SAUSA300_2475 (Acyl-CoA thioesterase), Staphylococcus aureus

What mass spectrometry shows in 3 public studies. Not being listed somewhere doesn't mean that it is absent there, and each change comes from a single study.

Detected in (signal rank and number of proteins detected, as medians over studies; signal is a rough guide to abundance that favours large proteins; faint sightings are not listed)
  cultured cells — no. 1100 of 1900 (2 studies, 930 to 1300)

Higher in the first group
  6 µM L15 (5 h) vs DMSO, in Staphylococcus aureus USA300 Lac (JE2) cells: 2.7x (n=4)
  cefazolin (16 µg/mL) vs untreated, in Staphylococcus aureus USA300 JE2 cultures in BHI broth: 1.8x (n=3)